== Noc4l, Nucleolar complex protein 4 homolog in Mus musculus ==

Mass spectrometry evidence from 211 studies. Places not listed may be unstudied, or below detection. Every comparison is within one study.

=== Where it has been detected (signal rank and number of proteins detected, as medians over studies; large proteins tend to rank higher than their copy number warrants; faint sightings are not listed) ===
orthotopic ovarian tumor | rank 350 of 930 (1 study)
pluripotent stem cells | rank 1100 of 7000 (1 study)
hepatoma cells | rank 1400 of 8600 (1 study)
gastruloids | rank 1100 of 5000 (1 study)
E0771 cells | rank 1400 of 6000 (1 study)
immortalized macrophages | rank 1400 of 4900 (1 study)
ML-1 cells | rank 1600 of 7000 (1 study)
BMA3.1A7 cells | rank 1500 of 5500 (1 study)
activated B cells | rank 1800 of 7800 (2 studies, 1500 to 2200)
kidney medullary cells | rank 1300 of 4200 (1 study)
CGR8 cells | rank 1700 of 6000 (1 study)
T-cell blasts | rank 1500 of 4100 (1 study)
lung adenocarcinoma cells | rank 1700 of 5500 (1 study)
IMG microglial cells | rank 2000 of 7700 (2 studies, 1900 to 2200)
Hoxb8 progenitor cells | rank 1600 of 4800 (1 study)
embryonic stem cells | rank 1700 of 4900 (25 studies, middle half 1300 to 1900)
blood progenitor cells | rank 2200 of 8300 (1 study)
Ba/F3 cells | rank 1700 of 4900 (3 studies, 1600 to 1800)
stomach | rank 2100 of 7100 (1 study)
CD8+ T cells | rank 2100 of 6700 (12 studies, middle half 1600 to 2600)
T cells | rank 2100 of 6800 (2 studies, 1800 to 2400)
GT1-7 cells | rank 1600 of 4200 (1 study)
mIMCD-3 cells | rank 1800 of 5100 (2 studies, 1600 to 2000)
immortalized bone marrow-derived macrophages | rank 1900 of 5100 (3 studies, 1200 to 2200)
cytotoxic T cells | rank 2200 of 6600 (5 studies, 1800 to 2300)
small cell lung cancer cells | rank 2000 of 5700 (1 study)
CLU177 cells | rank 1800 of 4100 (1 study)
BV-2 cells | rank 2200 of 6200 (3 studies, 1200 to 2200)
muscle satellite cells | rank 1400 of 2700 (1 study)
Pfa1 embryonic fibroblasts | rank 1500 of 2800 (1 study)
muscle stem cells | rank 2300 of 6900 (1 study)
LM3 cells | rank 2100 of 5800 (1 study)
primary myoblasts | rank 2000 of 5000 (2 studies, 1700 to 2400)
Neuro-2a cells | rank 2400 of 6900 (3 studies, 1700 to 2400)
spleen T cells | rank 1700 of 3300 (1 study)
head | rank 2200 of 5800 (1 study)
retinal progenitor cells | rank 2000 of 4700 (1 study)
spermatogonia | rank 2300 of 5900 (2 studies, 1800 to 2700)
CD4+ T cells | rank 2500 of 7100 (7 studies, 1700 to 4200)
spermatocytes | rank 2500 of 7000 (1 study)
Th17 cells | rank 2000 of 4600 (2 studies, 1500 to 2500)
preCFU-E bone marrow progenitors | rank 2000 of 4400 (1 study)
Th2 cells | rank 2500 of 7200 (2 studies, 1900 to 3200)
MEF cells | rank 2100 of 5100 (1 study)
embryo | rank 2300 of 5700 (1 study)
small intestine | rank 2200 of 5200 (1 study)
J774A.1 cells | rank 2400 of 5900 (1 study)
neural stem cells | rank 2400 of 6000 (2 studies, 1400 to 3400)
pancreatic epithelial cells | rank 2300 of 5400 (1 study)
large intestine | rank 2700 of 7300 (1 study)
gonadal adipose tissue | rank 2500 of 6400 (1 study)
spleen B cells | rank 2500 of 5900 (2 studies, 2400 to 2500)
B16-F10 cells | rank 2700 of 7400 (1 study)
NIH-3T3 cells | rank 2400 of 5700 (5 studies, 1900 to 3000)
naive CD8+ T cells | rank 2100 of 4300 (1 study)
spinal cord stem cell cultures | rank 2900 of 7700 (1 study)
Pfa1 cells | rank 2100 of 4100 (1 study)
embryonic fibroblasts | rank 2600 of 6400 (17 studies, middle half 2100 to 3000)
intestinal organoids | rank 2500 of 5300 (2 studies, 2300 to 2600)
thymus | rank 3000 of 7900 (2 studies, 3000 to 3100)
activated splenocytes | rank 2500 of 5000 (1 study)
B cells | rank 2900 of 6800 (2 studies, 2800 to 3000)
hematopoietic progenitor cells | rank 2900 of 6600 (1 study)
marginal zone B cells | rank 2500 of 4900 (1 study)
splenic marginal zone B cells | rank 2500 of 4900 (1 study)
bone marrow pro/pre-B cells | rank 2300 of 4200 (1 study)
AML cells | rank 2700 of 5600 (1 study)
forearm bone | rank 2900 of 6400 (1 study)
MutuDC cells | rank 2900 of 6400 (1 study)
somites | rank 3200 of 7500 (1 study)
gonadal white adipocytes | rank 3300 of 7600 (1 study)
anterior presomitic mesoderm | rank 3300 of 7500 (1 study)
femur | rank 3000 of 6200 (1 study)
fetal liver HSPCs | rank 2300 of 3800 (1 study)
fibroblasts | rank 3100 of 6400 (2 studies, 1400 to 4700)
blastocyst | rank 2600 of 4400 (3 studies, 1300 to 3100)
iKras PDAC cells | rank 2800 of 5100 (1 study)
natural killer cells | rank 2700 of 4600 (2 studies, 2200 to 3200)
preMegE bone marrow progenitors | rank 2600 of 4200 (1 study)
MIN6 cells | rank 3700 of 8300 (1 study)
AML12 cells | rank 2600 of 4100 (3 studies, 2300 to 3100)
subcutaneous white adipose tissue | rank 3200 of 6100 (1 study)
pelvis | rank 3200 of 6100 (1 study)
bone marrow | rank 3600 of 7600 (2 studies, 1800 to 5300)
cancer-associated fibroblasts | rank 3100 of 5500 (1 study)
RAW264.7 cells | rank 3000 of 5300 (3 studies, 2700 to 3300)
B16 cells | rank 3100 of 5600 (1 study)
lymph node T cells | rank 3500 of 7000 (1 study)
microglia | rank 2900 of 4900 (2 studies, 1100 to 4800)
Hepa 1-6 cells | rank 3300 of 6100 (2 studies, 2700 to 3900)
testis | rank 3600 of 7200 (1 study)
bone marrow-derived macrophages | rank 3400 of 6300 (2 studies, 2600 to 4100)
C2C12 cells | rank 3400 of 6100 (2 studies)
posterior presomitic mesoderm | rank 3800 of 7400 (1 study)
spleen | rank 4000 of 8300 (5 studies, 1800 to 5300)
LLC cells | rank 3300 of 5500 (1 study)
ovary | rank 3900 of 7900 (1 study)
hepatocytes | rank 3900 of 7700 (2 studies, 3600 to 4200)
pancreatic cancer organoids | rank 3200 of 5100 (1 study)
hippocampal neurons | rank 4100 of 8000 (1 study)
spinal cord neural stem cells | rank 3400 of 5400 (1 study)
colon (Mus musculus with Citrobacter rodentium) | rank 3300 of 4700 (1 study)
colon epithelial cells | rank 3800 of 6200 (2 studies, 2400 to 5200)
pancreatic cancer cells | rank 4000 of 7100 (1 study)
lung fibroblasts | rank 4100 of 7100 (1 study)
tenocytes | rank 4000 of 6200 (1 study)
colon | rank 4900 of 9400 (2 studies, 4200 to 5600)
intestinal epithelial cells | rank 4500 of 7300 (1 study)
ileum | rank 4100 of 6100 (1 study)
round spermatids | rank 4400 of 7000 (1 study)
pancreas | rank 4700 of 7900 (1 study)
liver | rank 4800 of 7900 (8 studies, middle half 3200 to 5400)
spinal cord macrophages | rank 5100 of 8400 (1 study)
podocytes | rank 5000 of 7400 (1 study)
glomeruli | rank 6000 of 9700 (1 study)

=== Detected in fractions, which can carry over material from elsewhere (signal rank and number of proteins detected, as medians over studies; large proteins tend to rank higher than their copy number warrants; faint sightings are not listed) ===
pluripotent stem cells, chromatin | rank 330 of 5600 (1 study)
embryonic stem cells, chromatin | rank 470 of 3900 (4 studies, 110 to 840)
embryonic stem cells, mitotic chromosomes | rank 460 of 3100 (1 study)
C2C12 cells, nucleus | rank 850 of 5800 (1 study)
epiblast stem cells, chromatin | rank 750 of 4000 (1 study)
embryonic stem cells, nucleus | rank 910 of 5400 (2 studies, 700 to 1100)
early differentiated embryonic stem cells, chromatin | rank 900 of 4200 (1 study)
embryonic stem cells, nuclear extract | rank 970 of 3800 (1 study)

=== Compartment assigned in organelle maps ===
nucleus | liver, RAW264.7 cells
nucleus, non-chromatin | E14TG2a cells

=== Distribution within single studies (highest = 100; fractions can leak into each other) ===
blastocyst 100, morula 67, 8-cell embryo 33, 4-cell embryo 14
BV-2 cells 100, microglia 19, cultured microglia 9
fractions of neural stem cells: nucleus 100, whole 32, cytosol 28

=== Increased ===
LPS + IL-4 stimulation vs naive [primary B cells from mouse lymph nodes, activated in culture]: 5.1-fold (n=3)
activated vs naive [primary B cells from mouse lymph nodes]: 6.7-fold (n=3)
LPS and IL-4 (24 h) vs naive [CD19+ B cells sorted from lymph nodes of adult C57BL/6 mice]: 4.1-fold (n=3)
TLR9 ligand added vs none, in wild-type B cells stimulated with anti-IgM and anti-CD40 [splenic CD23+ B cells from mice, purified and stimulated in vitro]: 1.4-fold (n=4)
TLR9 ligand added vs none, in Rock1 knockout B cells stimulated with anti-IgM and anti-CD40 [splenic CD23+ B cells from mice, purified and stimulated in vitro]: 1.3-fold (n=4)
anti-CD40 (40 h) vs naive [B cells purified from lymph nodes of adult C57BL/6 mice]: 1.5-fold (n=3)
anti-CD40 + IL-4 (40 h) vs naive [B cells purified from lymph nodes of adult C57BL/6 mice]: 2.1-fold (n=3)
anti-IgM (40 h) vs naive [B cells purified from lymph nodes of adult C57BL/6 mice]: 2.5-fold (n=3)
anti-IgM + anti-CD40 (40 h) vs naive [B cells purified from lymph nodes of adult C57BL/6 mice]: 3.2-fold (n=3); this study has 2 more such comparisons
blastocyst vs full-grown oocyte [blastocysts from C57BL/6J female x PWK/PhJ male mice, cultured in vitro from 8-cell embryos vs full-grown oocytes of C57BL/6J female mice]: quantified only in Blastocyst (n=2)
leukemia with homozygous mutant IL7R vs control pro/pre-B cells [sorted CD45-intermediate B220-intermediate IgM-negative pro- and pre-B cell precursors from bone marrow of mice]: 1.7-fold (n=3)
CD3/CD28 stimulation for 48 h vs not stimulated, Foxk1 knockout [CD8+ T cells from wild-type mice]: 2.1-fold (n=4)
wild-type C. rodentium-attached cells (6 dpi) vs uninfected [EpCAM+ colonic epithelial cells sorted from distal colon of C57BL/6 mice]: 1.6-fold (n=3)
CRM12 C. rodentium-attached cells (6 dpi) vs uninfected [EpCAM+ colonic epithelial cells sorted from distal colon of C57BL/6 mice]: 1.7-fold (n=3)
CYLD-deficient vs wild-type, day 4 of reprogramming [mouse embryonic fibroblasts and early iPSC colonies during reprogramming with Yamanaka factors]: 1.8-fold (n=3)
day 3 vs day 0 of reprogramming, CYLD-deficient [mouse embryonic fibroblasts and early iPSC colonies during reprogramming with Yamanaka factors]: 1.9-fold (n=3)
medium from Atg7 knockout adipocytes vs medium from wild type adipocytes, both on high-fat diet [medium conditioned for 24 h by gonadal white adipose tissue adipocytes from high-fat-diet-fed mice]: 2.4-fold (n=4)
ischemia-reperfusion injury vs sham, both on control diet [kidney of male mice]: 1.5-fold (n=3)
liver-specific Lonp1 knockout vs wild type [liver of mice]: 2.7-fold (n=3)
low arginine vs normal arginine medium, both with DMSO [mouse MBEC4 brain microvascular endothelial cells]: 2-fold (n=3)
low arginine vs normal arginine medium, both with GCN2iB [mouse MBEC4 brain microvascular endothelial cells]: 1.6-fold (n=3)
24 h activation with anti-CD3/CD28 vs resting, young mice [naive CD4+ T cells purified from spleens of mice]: 3.7-fold (n=3)
round spermatids vs late diplotene spermatocytes [sorted male germ cells from mouse testis]: 1.6-fold (n=3)

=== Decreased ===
rapamycin vs no rapamycin, both with anti-IgM + anti-CD40 + IL-4 [primary B cells from mouse lymph nodes, activated in culture]: 1.6-fold (n=3)
Compound 27 Elovl1 inhibitor (7 days) vs vehicle [membrane fraction of bone marrow cells from INR leukemic mice co-cultured with bone marrow endothelial cells]: 1.7-fold (n=3)
C. rodentium-attached vs non-attached cells, wild-type infection at 6 dpi [EpCAM+ colonic epithelial cells sorted from distal colon of C57BL/6 mice]: 2.2-fold (n=3)
C. rodentium-attached vs non-attached cells, CRM12 infection at 6 dpi [EpCAM+ colonic epithelial cells sorted from distal colon of C57BL/6 mice]: 1.6-fold (n=3)
2i + LIF medium vs serum + LIF medium [chromatin purified by SPACE from 46C mouse embryonic stem cells]: 2-fold (n=2)
Ctu1 knockout vs control, both with 50 nM rapamycin [mouse EPP2 pancreatic cancer cells with doxycycline-induced Cas9]: 2-fold (n=5)
Elp3 knockout vs control, both with 50 nM rapamycin [mouse EPP2 pancreatic cancer cells with doxycycline-induced Cas9]: 1.6-fold (n=5)
50 nM rapamycin (40 h) vs DMSO in Ctu1 knockout cells [mouse EPP2 pancreatic cancer cells with doxycycline-induced Cas9]: 1.6-fold (n=5)
50 nM rapamycin (40 h) vs DMSO in Elp3 knockout cells [mouse EPP2 pancreatic cancer cells with doxycycline-induced Cas9]: 1.7-fold (n=5)
day 4 neutrophils vs day 0 progenitors, control cells [neutrophils differentiated from mouse Hoxb8 cells for 4 days vs mouse Hoxb8 cell-derived progenitors, before differentiation]: 16-fold (n=3)
Pam3CSK4 priming then transfected lipid IVa vs untreated [immortalized bone-marrow-derived macrophages from mice]: 1.8-fold (n=3)
high-fat diet-induced obesity vs chow-fed control [inguinal white adipose tissue of adult male C57BL/6J mice]: 2.7-fold (n=5)
differentiated enterocyte-like state (Wnt inhibition with IWP-2) vs crypt-like state (Wnt stimulation with CHIR99021) [mini-gut organoids grown from mouse Lgr5+ intestinal stem cells in Matrigel]: 3-fold (n=3)
differentiated (Wnt inhibition, IWP-2) vs crypt-like (Wnt stimulation, CHIR99021) [mini-gut organoids grown in Matrigel from mouse Lgr5+ intestinal stem cells]: 2.9-fold (n=3)
lanifibranor (30 mg/kg, 21 days) vs vehicle [liver of female Lal-/- (lysosomal acid lipase-deficient) mice]: 2.3-fold (n=4)
450 mOsm/l medium vs 350 mOsm/l control, both at 37 °C [quiescent primary lung fibroblasts from mice, grown to confluence in culture]: 1.3-fold (n=2)
IL-4 vs untreated [cultured primary mouse mast cells]: 1.8-fold (n=4)
IgE and IL-4 vs untreated [cultured primary mouse mast cells]: 2.3-fold (n=4)
IgE and IL-33 vs untreated [cultured primary mouse mast cells]: 1.6-fold (n=4)
IL-4 and IL-33 vs untreated [cultured primary mouse mast cells]: 1.9-fold (n=4)
IgE, IL-4 and IL-33 vs untreated [cultured primary mouse mast cells]: 2.1-fold (n=4)
Pkp2 conditional knockout vs control [right ventricle of mice]: 1.8-fold (n=5)
early diplotene vs late pachytene spermatocytes [sorted male germ cells from mouse testis]: 2-fold (n=3)

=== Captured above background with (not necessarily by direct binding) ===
Smarca5-FLAG pull-down vs untagged wild-type control pull-down [anti-FLAG pull-downs from nuclear lysates of mouse embryonic stem cells]: quantified only in Smarca5-FLAG (n=3)
FLAG-Trnp1 pull-down vs untagged Trnp1 control [anti-FLAG pull-downs from nuclear extracts of mouse P19 cells expressing Trnp1]: 2.3-fold (n=3)

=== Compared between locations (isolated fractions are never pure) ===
brain capillary fraction vs whole brain lysate [Mus musculus]: 2.7-fold higher (n=4)
nucleus vs whole cell input [mouse neural stem cells]: 3.1-fold higher (n=4)
nucleus vs cytosol [mouse neural stem cells]: 3.5-fold higher (n=4)
pDC vs cDC1 [Mus musculus]: 1.6-fold lower (n=4)
preCFU-E vs preMegE, both wild type [Mus musculus]: 1.8-fold higher (n=3)
exosomes vs parental cell lysate [Mus musculus T-cell blasts]: 2.6-fold lower (n=3)